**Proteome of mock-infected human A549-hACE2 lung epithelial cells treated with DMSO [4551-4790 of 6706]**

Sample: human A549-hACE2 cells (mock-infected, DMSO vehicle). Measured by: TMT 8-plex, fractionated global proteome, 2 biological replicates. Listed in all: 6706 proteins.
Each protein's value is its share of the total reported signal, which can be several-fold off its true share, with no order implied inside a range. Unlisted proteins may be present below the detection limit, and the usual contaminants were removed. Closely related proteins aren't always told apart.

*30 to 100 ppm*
Actin-binding LIM protein 2 (ABLIM2) [Q6H8Q1]; Acyl-CoA dehydrogenase family member 11 (ACAD11) [Q709F0]; Acyl-coenzyme A thioesterase 8 (ACOT8) [O14734]; Adipose-secreted signaling protein (ADISSP) [Q9GZN8]; AF4/FMR2 family member 4 (AFF4) [Q9UHB7]; 1-acyl-sn-glycerol-3-phosphate acyltransferase epsilon (AGPAT5) [Q9NUQ2]; Armadillo repeat-containing protein 6 (ARMC6) [Q6NXE6]; Bcl-2-like protein 1 (BCL2L1) [Q07817]; UPF0696 protein C11orf68 (C11orf68) [Q9H3H3]; C1GALT1-specific chaperone 1 (C1GALT1C1) [Q96EU7]; Voltage-dependent calcium channel subunit alpha-2/delta-1 (CACNA2D1) [P54289]; Calcium-binding and coiled-coil domain-containing protein 1 (CALCOCO1) [Q9P1Z2]; E3 ubiquitin-protein ligase CBL (CBL) [P22681]; Cyclin-Y-like protein 1 (CCNYL1) [Q8N7R7]; Borealin (CDCA8) [Q53HL2]; Cadherin-10 (CDH10) [Q9Y6N8]; Centromere protein H (CENPH) [Q9H3R5]; Centrosomal protein of 44 kDa (CEP44) [Q9C0F1]; Cilia- and flagella-associated protein 36 (CFAP36) [Q96G28]; Claudin domain-containing protein 1 (CLDND1) [D6RC11]; COMM domain-containing protein 2 (COMMD2) [Q86X83]; Coordinator of PRMT5 and differentiation stimulator (COPRS) [Q9NQ92].
COP9 signalosome complex subunit 8 (COPS8) [Q99627]; Cytochrome c oxidase assembly protein COX18, mitochondrial (COX18) [Q8N8Q8]; Protein cereblon (CRBN) [Q96SW2]; Cysteine-rich PDZ-binding protein (CRIPT) [Q9P021]; CTD small phosphatase-like protein 2 (CTDSPL2) [Q05D32]; DET1- and DDB1-associated protein 1 (DDA1) [Q9BW61]; Putative pre-mRNA-splicing factor ATP-dependent RNA helicase DHX32 (DHX32) [Q7L7V1]; Dynein axonemal heavy chain 11 (DNAH11) [Q96DT5]; DnaJ homolog subfamily C member 16 (DNAJC16) [Q9Y2G8]; Dymeclin (DYM) [Q7RTS9]; Dual specificity tyrosine-phosphorylation-regulated kinase 1A (DYRK1A) [Q13627]; Ephrin-A1 (EFNA1) [P20827]; Probable RNA-binding protein EIF1AD (EIF1AD) [Q8N9N8]; Soluble lamin-associated protein of 75 kDa (FAM169A) [Q9Y6X4]; Phenylalanine--tRNA ligase, mitochondrial (FARS2) [O95363]; F-box only protein 17 (FBXO17) [Q96EF6]; F-box only protein 2 (FBXO2) [Q9UK22]; Tyrosine-protein kinase Fer (FER) [P16591]; Peptidyl-prolyl cis-trans isomerase FKBP11 (FKBP11) [Q9NYL4]; Gamma-aminobutyric acid receptor-associated protein (GABARAP) [O95166]; Polypeptide N-acetylgalactosaminyltransferase 10 (GALNT10) [Q86SR1]; FAD-linked sulfhydryl oxidase ALR (GFER) [P55789].
ADP-ribosylation factor-binding protein GGA3 (GGA3) [Q9NZ52]; GRB10-interacting GYF protein 1 (GIGYF1) [O75420]; mRNA export factor GLE1 (GLE1) [Q53GS7]; Golgi SNAP receptor complex member 2 (GOSR2) [O14653]; HAUS augmin-like complex subunit 7 (HAUS7) [Q99871]; HAUS augmin-like complex subunit 8 (HAUS8) [Q9BT25]; Hypoxia-inducible factor 1-alpha inhibitor (HIF1AN) [Q9NWT6]; Immunoglobulin superfamily member 3 (IGSF3) [O75054]; Uncharacterized protein KIAA1143 (KIAA1143) [Q96AT1]; Ragulator complex protein LAMTOR1 (LAMTOR1) [Q6IAA8]; Ragulator complex protein LAMTOR3 (LAMTOR3) [Q9UHA4]; Leukocyte receptor cluster member 1 (LENG1) [Q96BZ8]; Galectin-3-binding protein (LGALS3BP) [Q08380]; Galectin-8 (LGALS8) [O00214]; Protein LLP homolog (LLPH) [Q9BRT6]; Lysophosphatidylcholine acyltransferase 2 (LPCAT2) [Q7L5N7]; DISP complex protein LRCH3 (LRCH3) [Q96II8]; Low-density lipoprotein receptor-related protein 11 (LRP11) [Q86VZ4]; Low-density lipoprotein receptor-related protein 8 (LRP8) [Q14114]; Volume-regulated anion channel subunit LRRC8A (LRRC8A) [Q8IWT6]; U6 snRNA-associated Sm-like protein LSm4 (LSM4) [Q9Y4Z0]; Microtubule-associated protein 1A (MAP1A) [P78559].
Serine/threonine-protein kinase greatwall (MASTL) [Q96GX5]; Membrane-bound transcription factor site-2 protease (MBTPS2) [O43462]; Myocyte-specific enhancer factor 2D (MEF2D) [Q14814]; tRNA N(3)-cytidine methyltransferase METTL2A (METTL2A) [Q96IZ6]; E3 ubiquitin-protein ligase MGRN1 (MGRN1) [O60291]; Myeloid leukemia factor 2 (MLF2) [Q15773]; MOB kinase activator 2 (MOB2) [Q70IA6]; MORC family CW-type zinc finger protein 3 (MORC3) [Q14149]; Myocardin-related transcription factor A (MRTFA) [Q969V6]; Methenyltetrahydrofolate synthase domain-containing protein (MTHFSD) [Q2M296]; Mitotic-spindle organizing protein 2B (MZT2B/MZT2A) [Q6NZ67]; Negative elongation factor C/D (NELFCD) [Q8IXH7]; NF-kappa-B inhibitor-interacting Ras-like protein 2 (NKIRAS2) [Q9NYR9]; Nuclear receptor 2C2-associated protein (NR2C2AP) [Q86WQ0]; Nuclear receptor-binding factor 2 (NRBF2) [Q96F24]; Osteopetrosis-associated transmembrane protein 1 (OSTM1) [Q86WC4]; Oxidation resistance protein 1 (OXR1) [Q8N573]; Retinal rod rhodopsin-sensitive cGMP 3',5'-cyclic phosphodiesterase subunit delta (PDE6D) [O43924]; Peflin (PEF1) [Q9UBV8]; Prefoldin subunit 4 (PFDN4) [Q9NQP4]; GPI ethanolamine phosphate transferase 3, catalytic subunit (PIGO) [Q8TEQ8]; 1-phosphatidylinositol 4,5-bisphosphate phosphodiesterase gamma-2 (PLCG2) [P16885].
Arginine/serine-rich protein PNISR (PNISR) [Q8TF01]; DNA polymerase beta (POLB) [P06746]; DNA polymerase epsilon subunit 3 (POLE3) [Q9NRF9]; DNA-directed RNA polymerase I subunit RPA43 (POLR1F) [Q3B726]; DNA-directed RNA polymerases I, II, and III subunit RPABC5 (POLR2L) [P62875]; DNA-directed RNA polymerase III subunit RPC5 (POLR3E) [Q9NVU0]; Serine/threonine-protein phosphatase PP1-gamma catalytic subunit (PPP1CC) [P36873]; Protein phosphatase 1 regulatory subunit 14A (PPP1R14A) [Q96A00]; Protein kinase C delta type (PRKCD) [Q05655]; Pre-mRNA-splicing factor 18 (PRPF18) [Q99633]; Guanine nucleotide exchange factor MSS4 (RABIF) [P47224]; Retinoic acid-induced protein 1 (RAI1) [Q7Z5J4]; Ran-binding protein 10 (RANBP10) [Q6VN20]; Ribosomal biogenesis factor (RBIS) [Q8N0T1]; Proto-oncogene c-Rel (REL) [Q04864]; Riboflavin kinase (RFK) [Q969G6]; E3 ubiquitin-protein ligase RNF34 (RNF34) [Q969K3]; Active regulator of SIRT1 (RPS19BP1) [Q86WX3]; Reticulon-1 (RTN1) [Q16799]; Semaphorin-3C (SEMA3C) [Q99985]; Semaphorin-4B (SEMA4B) [Q9NPR2]; Small nuclear ribonucleoprotein E (SNRPE) [P62304].
Snurportin-1 (SNUPN) [O95149]; Sterol O-acyltransferase 1 (SOAT1) [P35610]; Microtubule nucleation factor SSNA1 (SSNA1) [O43805]; Syntaxin-17 (STX17) [P56962]; Transcription initiation factor TFIID subunit 2 (TAF2) [Q6P1X5]; tRNA (guanosine(18)-2'-O)-methyltransferase TARBP1 (TARBP1) [Q13395]; Tyrosyl-DNA phosphodiesterase 1 (TDP1) [Q9NUW8]; Tudor and KH domain-containing protein (TDRKH) [Q9Y2W6]; Trophoblast glycoprotein (TPBG) [Q13641]; TraB domain-containing protein (TRABD) [Q9H4I3]; tRNA (adenine(58)-N(1))-methyltransferase, mitochondrial (TRMT61B) [Q9BVS5]; Tetratricopeptide repeat protein 28 (TTC28) [Q96AY4]; Tetratricopeptide repeat protein 38 (TTC38) [Q5R3I4]; Tubulin beta-4A chain (TUBB4A) [P04350]; Terminal uridylyltransferase 4 (TUT4) [Q5TAX3]; Ubiquitin-conjugating enzyme E2 R2 (UBE2R2) [Q712K3]; Ubiquitin-like protein 4A (UBL4A) [P11441]; UBX domain-containing protein 2B (UBXN2B) [Q14CS0]; Serine/threonine-protein kinase ULK3 (ULK3) [Q6PHR2]; WD repeat-containing protein 41 (WDR41) [Q9HAD4]; Xaa-Pro aminopeptidase 3 (XPNPEP3) [Q9NQH7]; Solute carrier family 53 member 1 (XPR1) [Q9UBH6].
Protein YIPF3 (YIPF3) [Q9GZM5]; Zinc finger protein 687 (ZNF687) [Q8N1G0]; Zinc finger protein 787 (ZNF787) [Q6DD87]; Zinc finger HIT domain-containing protein 2 (ZNHIT2) [Q9UHR6].

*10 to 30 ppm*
Acylphosphatase-2 (ACYP2) [P14621]; Double-stranded RNA-specific editase 1 (ADARB1) [P78563]; Gamma-adducin (ADD3) [Q9UEY8]; Rho guanine nucleotide exchange factor 28 (ARHGEF28) [Q8N1W1]; ASNSD1 upstream open reading frame protein (ASDURF) [L0R819]; Beta-1,3-glucosyltransferase (B3GLCT) [Q6Y288]; Bcl-2-like protein 15 (BCL2L15) [Q5TBC7]; BRI3-binding protein (BRI3BP) [Q8WY22]; BSD domain-containing protein 1 (BSDC1) [Q9NW68]; ADP-ribosyl cyclase/cyclic ADP-ribose hydrolase 2 (BST1) [Q10588]; Mitotic checkpoint serine/threonine-protein kinase BUB1 beta (BUB1B) [O60566]; Leydig cell tumor 10 kDa protein homolog (C19orf53) [Q9UNZ5]; UPF0489 protein C5orf22 (C5orf22) [Q49AR2]; Chromobox protein homolog 1 (CBX1) [P83916]; CDP-diacylglycerol--inositol 3-phosphatidyltransferase (CDIPT) [O14735]; Cyclin-dependent kinase 16 (CDK16) [Q00536]; Cyclin-dependent kinase 4 inhibitor C (CDKN2C) [P42773]; Corepressor interacting with RBPJ 1 (CIR1) [Q86X95]; Protein CUSTOS (CUSTOS) [Q96C57]; Dolichyl-diphosphooligosaccharide--protein glycosyltransferase subunit DAD1 (DAD1) [P61803]; E2F-associated phosphoprotein (EAPP) [Q56P03].
EGF-like repeat and discoidin I-like domain-containing protein 3 (EDIL3) [O43854]; Eukaryotic translation initiation factor 4E transporter (EIF4ENIF1) [Q9NRA8]; Protein 4.1 (EPB41) [P11171]; General transcription and DNA repair factor IIH helicase/translocase subunit XPB (ERCC3) [P19447]; F-box only protein 21 (FBXO21) [O94952]; Polyphosphoinositide phosphatase (FIG4) [Q92562]; Plasma alpha-L-fucosidase (FUCA2) [Q9BTY2]; Guanidinoacetate N-methyltransferase (GAMT) [Q14353]; GDP-D-glucose phosphorylase 1 (GDPGP1) [Q6ZNW5]; ADP-ribosylation factor-binding protein GGA1 (GGA1) [Q9UJY5]; Guanine nucleotide-binding protein G(I)/G(S)/G(O) subunit gamma-11 (GNG11) [P61952]; Glycerol-3-phosphate acyltransferase 4 (GPAT4) [Q86UL3]; HAUS augmin-like complex subunit 1 (HAUS1) [Q96CS2]; HAUS augmin-like complex subunit 3 (HAUS3) [Q68CZ6]; HAUS augmin-like complex subunit 5 (HAUS5) [O94927]; Hepatoma-derived growth factor-related protein 3 (HDGFL3) [Q9Y3E1]; Protein HEXIM2 (HEXIM2) [Q96MH2]; High mobility group nucleosome-binding domain-containing protein 3 (HMGN3) [Q15651]; Serine protease HTRA2, mitochondrial (HTRA2) [O43464]; Insulin-like growth factor-binding protein 3 (IGFBP3) [P17936]; Interleukin-1 receptor-associated kinase 4 (IRAK4) [Q9NWZ3].
Isochorismatase domain-containing protein 2 (ISOC2) [Q96AB3]; Pre-mRNA-splicing factor ISY1 homolog (ISY1) [Q9ULR0]; BTB/POZ domain-containing protein KCTD9 (KCTD9) [Q7L273]; Kinesin-like protein KIF16B (KIF16B) [Q96L93]; Kinesin-like protein KIF20A (KIF20A) [O95235]; Kynurenine--oxoglutarate transaminase 1 (KYAT1) [Q16773]; Leucine-rich repeat and calponin homology domain-containing protein 1 (LRCH1) [Q9Y2L9]; Macoilin (MACO1) [Q8N5G2]; MAP/microtubule affinity-regulating kinase 3 (MARK3) [P27448]; Methyl-CpG-binding domain protein 3 (MBD3) [O95983]; Mediator of RNA polymerase II transcription subunit 12 (MED12) [Q93074]; Mediator of RNA polymerase II transcription subunit 14 (MED14) [O60244]; Mediator of RNA polymerase II transcription subunit 20 (MED20) [Q9H944]; Monoglyceride lipase (MGLL) [Q99685]; Mitochondrial pyruvate carrier 2 (MPC2) [O95563]; Mitochondrial fission regulator 1-like (MTFR1L) [Q9H019]; Probable N-acetyltransferase 14 (NAT14) [Q8WUY8]; Neurocalcin-delta (NCALD) [P61601]; Nuclear distribution protein nudE homolog 1 (NDE1) [Q9NXR1]; Neuroguidin (NGDN) [Q8NEJ9]; Metalloendopeptidase OMA1, mitochondrial (OMA1) [Q96E52].
OTU domain-containing protein 4 (OTUD4) [Q01804]; E3 ubiquitin-protein ligase PPP1R11 (PPP1R11) [O60927]; Serine/threonine-protein kinase D1 (PRKD1) [Q15139]; Exopolyphosphatase PRUNE1 (PRUNE1) [Q86TP1]; Proteasome subunit beta type-9 (PSMB9) [P28065]; Proteasome assembly chaperone 4 (PSMG4) [Q5JS54]; Receptor-type tyrosine-protein phosphatase kappa (PTPRK) [Q15262]; Pyridine nucleotide-disulfide oxidoreductase domain-containing protein 1 (PYROXD1) [Q8WU10]; Receptor expression-enhancing protein 4 (REEP4) [Q9H6H4]; RAB11-binding protein RELCH (RELCH) [Q9P260]; Ribosomal RNA processing protein 36 homolog (RRP36) [Q96EU6]; Ribosomal RNA-processing protein 7 homolog A (RRP7A) [Q9Y3A4]; Sex comb on midleg-like protein 2 (SCML2) [Q9UQR0]; Succinate dehydrogenase assembly factor 3, mitochondrial (SDHAF3) [Q9NRP4]; Selenoprotein S (SELENOS) [Q9BQE4]; Vesicle transport protein SFT2C (SFT2D3) [Q587I9]; SLC35A4 upstream open reading frame protein (SLC35A4) [L0R6Q1]; Solute carrier family 38 member 10 (SLC38A10) [Q9HBR0]; Choline transporter-like protein 1 (SLC44A1) [Q8WWI5]; Sperm-associated antigen 1 (SPAG1) [Q07617]; SUZ RNA-binding domain-containing (SZRD1) [Q7Z422].
Transcription factor E3 (TFE3) [P19532]; Mitochondrial import inner membrane translocase subunit Tim10 B (TIMM10B) [Q9Y5J6]; Mitochondrial import inner membrane translocase subunit Tim17-A (TIMM17A) [Q99595]; Transmembrane and coiled-coil domains protein 1 (TMCC1) [O94876]; Transmembrane protein 126A (TMEM126A) [Q9H061]; TOM1-like protein 2 (TOM1L2) [Q6ZVM7]; Torsin-1A (TOR1A) [O14656]; Tumor necrosis factor receptor type 1-associated DEATH domain protein (TRADD) [Q15628]; Trafficking protein particle complex subunit 11 (TRAPPC11) [Q7Z392]; Trafficking protein particle complex subunit 6B (TRAPPC6B) [Q86SZ2]; Zinc finger protein RFP (TRIM27) [P14373]; tRNA (guanine(10)-N(2))-methyltransferase TRMT11 (TRMT11) [Q7Z4G4]; Ubiquinol-cytochrome c reductase complex assembly factor 6 (UQCC6) [Q69YU5]; Vezatin (VEZT) [Q9HBM0]; WW domain-containing adapter protein with coiled-coil (WAC) [Q9BTA9]; Protein WWC3 (WWC3) [Q9ULE0]; Tyrosine-protein kinase Yes (YES1) [P07947]; YTH domain-containing family protein 1 (YTHDF1) [Q9BYJ9]; Zinc finger CCCH-type antiviral protein 1-like (ZC3HAV1L) [Q96H79]; Zinc finger protein 706 (ZNF706) [Q9Y5V0].